## Mus musculus Pole3, DNA polymerase epsilon subunit 3

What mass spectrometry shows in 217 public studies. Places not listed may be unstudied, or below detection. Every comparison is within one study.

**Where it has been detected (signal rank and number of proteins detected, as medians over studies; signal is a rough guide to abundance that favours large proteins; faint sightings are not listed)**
• Hepa 1-6 cells	#940 of 6100 (2 studies, 610 to 1300)
• BMA3.1A7 cells	#1200 of 5500 (1 study)
• splenic red pulp macrophages	#1400 of 6400 (1 study)
• tenocytes	#1500 of 6200 (1 study)
• round spermatids	#1500 of 6100 (2 studies, 1500 to 1600)
• MEF cells	#1400 of 5100 (1 study)
• morula	#1200 of 3300 (1 study)
• J774A.1 cells	#1700 of 5900 (1 study)
• peritoneal macrophages	#1800 of 6800 (1 study)
• mIMCD-3 cells	#1600 of 5100 (2 studies, 1500 to 1700)
• BV-2 cells	#1900 of 6200 (3 studies, 1500 to 2700)
• neuroblastoma tumor	#2200 of 8200 (2 studies, 1800 to 2600)
• Pfa1 cells	#1500 of 4100 (1 study)
• ovary	#2100 of 7900 (1 study)
• pancreatic cancer cells	#2000 of 7100 (1 study)
• immortalized bone marrow-derived macrophages	#1500 of 3900 (4 studies, 1200 to 2600)
• mammary tumor cells	#1300 of 2700 (1 study)
• testis	#2300 of 7800 (4 studies, 2200 to 3100)
• metaphase II oocytes	#1100 of 1600 (1 study)
• 1-cell embryo	#1200 of 2000 (2 studies, 1000 to 1300)
• pre-B cells	#1500 of 3000 (2 studies, 1100 to 1900)
• hematopoietic progenitor cells	#2200 of 6600 (1 study)
• CD8+ T cells	#2300 of 6800 (11 studies, middle half 1900 to 2700)
• blood progenitor cells	#2600 of 8300 (1 study)
• Hoxb8 progenitor cells	#2000 of 4800 (1 study)
• activated T cells	#1400 of 2300 (1 study)
• spermatocytes	#2400 of 7000 (1 study)
• microglia	#2400 of 7000 (5 studies, 1700 to 5100)
• cytotoxic T cells	#2400 of 6600 (5 studies, 1600 to 3000)
• MII oocytes	#2100 of 5200 (2 studies, 1800 to 2400)
• renal proximal tubule cells	#1300 of 2000 (1 study)
• late 1-cell embryo	#2200 of 5200 (2 studies, 2000 to 2400)
• pluripotent stem cells	#2600 of 7000 (1 study)
• NIH-3T3 cells	#2200 of 5300 (6 studies, 920 to 2700)
• spleen	#2800 of 8300 (5 studies, 1700 to 5400)
• CLU177 cells	#2000 of 4100 (1 study)
• γδT17 cells	#2400 of 6100 (1 study)
• muscle stem cells	#2600 of 6900 (1 study)
• hepatocytes	#2400 of 5900 (2 studies, 2100 to 2700)
• CD4+ T cells	#2600 of 7100 (7 studies, 1500 to 3600)
• neocortex	#2300 of 5100 (1 study)
• small cell lung cancer cells	#2400 of 5700 (1 study)
• colon	#3000 of 8800 (3 studies, 2800 to 4600)
• AML12 cells	#2400 of 5600 (2 studies, 2000 to 2800)
• marginal zone B cells	#2300 of 4900 (1 study)
• splenic marginal zone B cells	#2300 of 4900 (1 study)
• natural killer cells	#2300 of 4600 (1 study)
• mast cells	#2800 of 6600 (1 study)
• oocytes	#2100 of 3800 (4 studies, 910 to 2700)
• Neuro-2a cells	#2900 of 7200 (2 studies, 2200 to 3600)
• Th17 cells	#1900 of 3100 (1 study)
• Hoxb8-derived macrophages	#2200 of 4300 (1 study)
• RAW264.7 cells	#2500 of 5100 (4 studies, 1500 to 3400)
• full-grown oocytes	#2000 of 3400 (1 study)
• bone marrow pro/pre-B cells	#2300 of 4200 (1 study)
• primary myoblasts	#2700 of 6000 (1 study)
• spermatogonia	#3000 of 7300 (1 study)
• Ba/F3 cells	#2300 of 4300 (2 studies, 1900 to 2700)
• embryo	#2600 of 5400 (2 studies, 2200 to 3000)
• paw skin	#3000 of 6900 (2 studies, 2700 to 3200)
• alveolar macrophages	#2300 of 4000 (1 study)
• C2C12 myotubes	#2600 of 5300 (2 studies, 1200 to 3900)
• preCFU-E bone marrow progenitors	#2400 of 4400 (1 study)
• intestinal crypts	#2300 of 4100 (1 study)
• thymus	#3200 of 7900 (2 studies, 2400 to 4000)
• embryonic stem cells	#2600 of 5200 (19 studies, middle half 2000 to 3200)
• kidney medullary cells	#2400 of 4200 (1 study)
• embryonic cerebral cortex	#2900 of 6200 (2 studies, 2600 to 3200)
• B cells	#2900 of 6000 (1 study)
• preMegE bone marrow progenitors	#2400 of 4200 (1 study)
• head	#2900 of 5800 (1 study)
• activated splenocytes	#2700 of 5000 (1 study)
• late 2-cell embryo	#2800 of 5200 (2 studies, 2400 to 3100)
• blastocyst	#2600 of 4400 (3 studies, 2500 to 4000)
• NCU10K cells	#2300 of 3600 (1 study)
• spinal cord stem cell cultures	#3400 of 7700 (1 study)
• embryonic fibroblasts	#3200 of 6700 (12 studies, middle half 1800 to 3700)
• retinal progenitor cells	#2700 of 4700 (1 study)
• MutuDC cells	#3200 of 6400 (1 study)
• immortalized macrophages	#2300 of 3400 (2 studies, 1300 to 3300)
• femur	#3100 of 6200 (1 study)
• glomerulus	#3400 of 7400 (2 studies, 1300 to 5600)
• lung tumor	#2700 of 4400 (1 study)
• activated B cells	#3500 of 7800 (2 studies, 2800 to 4300)
• GT1-7 cells	#2500 of 3700 (1 study)
• E0771 cells	#3100 of 6000 (1 study)
• Th2 cells	#3400 of 7200 (1 study)
• spleen B cells	#3100 of 5900 (2 studies)
• peritoneal mast cells	#2900 of 4700 (1 study)
• colon epithelial cells	#2900 of 4700 (1 study)
• bone marrow neutrophils	#2700 of 4200 (1 study)
• macrophages	#3100 of 5500 (2 studies, 3100 to 3200)
• bone marrow monocytes	#2800 of 4200 (1 study)
• forearm bone	#3400 of 6400 (1 study)
• pelvis	#3300 of 6100 (1 study)
• activated CD4+ T cells	#2900 of 4600 (2 studies, 2400 to 3400)
• C2C12 cells	#3400 of 6100 (2 studies, 2400 to 4400)
• LLC cells	#3200 of 5500 (1 study)
• T cells	#3600 of 6800 (2 studies, 3300 to 3900)
• peritoneal exudate cells	#3000 of 4700 (1 study)
• lung neutrophils	#2900 of 4200 (1 study)
• bone marrow-derived macrophages	#3600 of 6400 (4 studies, 3400 to 3800)
• fibroblasts	#3600 of 6400 (2 studies, 2100 to 5100)
• somites	#3900 of 7500 (1 study)
• anterior presomitic mesoderm	#4000 of 7500 (1 study)
• LM3 cells	#3500 of 5800 (1 study)
• preosteoclasts	#3500 of 5600 (1 study)
• gastruloids	#3300 of 5000 (1 study)
• B16 cells	#3600 of 5600 (1 study)
• ML-1 cells	#4200 of 7100 (1 study)
• lung	#4600 of 8400 (3 studies, 4500 to 5100)
• pancreatic epithelial cells	#3700 of 5400 (1 study)
• IMG microglial cells	#4500 of 7700 (2 studies, 4000 to 5000)
• cardiac outflow tract	#4100 of 6200 (1 study)
• astrocytes	#4100 of 6200 (1 study)
• spinal cord macrophages	#4800 of 8400 (1 study)
• podocytes	#4600 of 7400 (1 study)
• blood myeloid cells	#4100 of 6000 (1 study)
• posterior presomitic mesoderm	#4700 of 7400 (1 study)
• liver	#4500 of 6800 (8 studies, middle half 3200 to 4700)
• stomach	#4900 of 8000 (2 studies, 4900 to 5000)
• small intestine	#4700 of 6900 (1 study)
• cultured microglia	#4700 of 7000 (1 study)
• kidney glomerulus	#5300 of 8800 (1 study)
• lymph node T cells	#4800 of 7000 (1 study)
• pancreas	#5200 of 7900 (1 study)
• embryo head	#5100 of 7400 (1 study)
• gonadal white adipocytes	#5200 of 7600 (1 study)
• kidney	#6200 of 9400 (2 studies, 5000 to 7400)
• glomeruli	#6400 of 9700 (1 study)

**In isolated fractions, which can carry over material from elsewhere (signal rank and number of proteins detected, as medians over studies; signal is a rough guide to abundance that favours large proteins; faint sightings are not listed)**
• pachytene/diplotene/diakinesis spermatocytes, chromatin	#400 of 2000 (1 study)
• stem cells, chromatin	#1300 of 4300 (1 study)
• embryonic stem cells, nucleus	#1700 of 6700 (1 study)
• bone marrow, cytoplasm	#2300 of 8000 (1 study)
• embryonic stem cells, chromatin	#2300 of 7900 (1 study)

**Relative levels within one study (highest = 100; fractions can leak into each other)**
• late 1-cell embryo 100, MII oocytes 93, late 2-cell embryo 57, 4-cell embryo 47, down to 8-cell embryo 28
• microglia 100, BV-2 cells 83, cultured microglia 14
• paw skin 100, sciatic nerve 43, dorsal root ganglion 37
• fractions of neural stem cells: nucleus 100, cytosol 55, whole 46

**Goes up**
• activated vs naive, in primary B cells from mouse lymph nodes: 2-fold (n=3)
• anti-CD40 + IL-4 (40 h) vs naive, in B cells purified from lymph nodes of adult C57BL/6 mice: 1.7-fold (n=3)
• anti-IgM + anti-CD40 (40 h) vs naive, in B cells purified from lymph nodes of adult C57BL/6 mice: 1.7-fold (n=3)
• anti-IgM + anti-CD40 + IL-4 (40 h) vs naive, in B cells purified from lymph nodes of adult C57BL/6 mice: 1.8-fold (n=3)
• anti-IgM + IL-4 (40 h) vs naive, in B cells purified from lymph nodes of adult C57BL/6 mice: 1.9-fold (n=3)
• CD3/CD28 stimulation for 48 h vs not stimulated, Foxk1 knockout, in CD8+ T cells from wild-type mice: 3-fold (n=4)
• Clpp knockout vs control, both with non-targeting siRNA, in immortalized mouse embryonic fibroblasts: quantified only in CLPP KO (n=3)
• Lonp1 siRNA knockdown (48 h) vs non-targeting siRNA, in immortalized mouse embryonic fibroblasts: quantified only in LONP1 KD (n=3)
• Clpp knockout plus Lonp1 knockdown vs control, in immortalized mouse embryonic fibroblasts: quantified only in CLPP KO + LONP1 KD (n=3)
• postnatal day 15 vs day 10, in oocytes isolated from mouse ovaries: 2.2-fold (n=6)
• postnatal day 21 vs day 15, in oocytes isolated from mouse ovaries: 2.2-fold (n=6)
• Pkp2 conditional knockout vs control, in right ventricle of mice: 1.4-fold (n=5)

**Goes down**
• Compound 27 Elovl1 inhibitor (7 days) vs vehicle, in membrane fraction of bone marrow cells from INR leukemic mice co-cultured with bone marrow endothelial cells: 3.2-fold (n=3)
• leukemia with heterozygous mutant IL7R vs control pro/pre-B cells, in sorted CD45-intermediate B220-intermediate IgM-negative pro- and pre-B cell precursors from bone marrow of mice: 1.7-fold (n=3)
• sorafenib vs DMSO, in C2C12 mouse myotubes: quantified only in DMSO control (n=3)
• ZNG1 mutant vs wild type, both with Beng50, in cultured mouse cells with mutant ZNG1 vs cultured mouse cells with wild-type ZNG1: 2.9-fold (n=4)
• Ctu1 knockout vs control, both with 50 nM rapamycin, in mouse EPP2 pancreatic cancer cells with doxycycline-induced Cas9: 1.8-fold (n=5)
• Elp3 knockout vs control, both with 50 nM rapamycin, in mouse EPP2 pancreatic cancer cells with doxycycline-induced Cas9: 1.7-fold (n=5)
• day 4 neutrophils vs day 0 progenitors, control cells, in neutrophils differentiated from mouse Hoxb8 cells for 4 days vs mouse Hoxb8 cell-derived progenitors, before differentiation: 3.4-fold (n=3)
• Mycobacterium tuberculosis infection (MOI 5, 24 h) vs uninfected, in J774.2 mouse macrophage cells: 2-fold (n=3)
• 4 weeks vs 1 week of age, in kidney of C57BL/6J mice: 1.7-fold (n=10)
• late 2-cell embryo vs late 1-cell embryo, in mouse oocytes and preimplantation embryos: 1.7-fold (n=3)
• E15.5 vs E14, in neocortex lysate of CD-1 mice: 1.6-fold (n=3)
• valinomycin with oleic acid vs valinomycin alone, in mouse NIH-3T3 fibroblasts: quantified only in Valinomycin (n=3)
• cycloheximide vs control, in mouse NIH/3T3 fibroblasts: 2.1-fold (n=4)
• postnatal day 5 vs day 2, in oocytes isolated from mouse ovaries: 1.7-fold (n=6)
• round spermatids vs late diplotene spermatocytes, in sorted male germ cells from mouse testis: 2.1-fold (n=3)
• 14-week-old vs 4-week-old females, in sciatic nerve of C57BL/6J mice: 1.6-fold (n=3)
• anti-IL-17RA antibody vs vehicle gel, both with imiquimod, in back skin of adult mice: quantified only in IMQ + vehicle (n=6)
• 4 weeks vs 1 week of age, in spleen of C57BL/6J mice: 1.7-fold (n=10)

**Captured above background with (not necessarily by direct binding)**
• EdU pulse vs DMSO control, harvested immediately, in streptavidin pull-downs of EdU-labelled DNA-bound proteins from murine polyomavirus-infected C57 mouse embryonic fibroblasts: quantified only in Pulse EdU (n=5)
• POLE3-TurboID pull-down vs control, in streptavidin pull-downs of biotinylated proteins from S-phase synchronized mouse NIH3T3 cells: quantified only in POLE3 (n=2)

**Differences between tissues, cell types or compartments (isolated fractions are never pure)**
• nucleus vs whole cell input, in mouse neural stem cells: 2.2-fold higher (n=4)
• nucleus vs cytosol, in mouse neural stem cells: 1.9-fold higher (n=4)

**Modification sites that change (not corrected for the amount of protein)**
• S115 phosphorylation (Q9JKP7): JAK2 V617F vs wild-type JAK2, both untreated, in mouse Ba/F3 pro-B cells expressing JAK2: quantified only in WT untreated (n=4)
• S115 phosphorylation (Q9JKP7): EPO vs untreated, wild-type JAK2, in mouse Ba/F3 pro-B cells expressing JAK2: quantified only in WT untreated (n=4)